**Arachidoyl ethanolamide**

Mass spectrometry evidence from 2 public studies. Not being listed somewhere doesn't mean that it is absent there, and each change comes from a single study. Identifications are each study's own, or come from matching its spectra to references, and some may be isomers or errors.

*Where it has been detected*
- hippocampus (Rattus norvegicus): 1 study
- cortex (Rattus norvegicus): 1 study
- hypothalamus (Rattus norvegicus): 1 study
- gastrocnemius muscle (Rattus norvegicus): 1 study
- skeletal muscle (vastus lateralis) (Rattus norvegicus): 1 study
- heart (Rattus norvegicus): 1 study
- kidney (Rattus norvegicus): 1 study
- adrenal gland (Rattus norvegicus): 1 study
- colon (Rattus norvegicus): 1 study
- spleen (Rattus norvegicus): 1 study
- ovary (Rattus norvegicus): 1 study
- lung (Rattus norvegicus): 1 study
- small intestine (Rattus norvegicus): 1 study
- liver (Rattus norvegicus): 1 study
- brown adipose tissue (Rattus norvegicus): 1 study
- white adipose tissue (Rattus norvegicus): 1 study
- vena cava (Rattus norvegicus): 1 study

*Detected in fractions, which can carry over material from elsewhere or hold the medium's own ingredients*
- HT-29 cells, culture medium (Homo sapiens): 1 study
- Caco-2 cells, culture medium (Homo sapiens): 1 study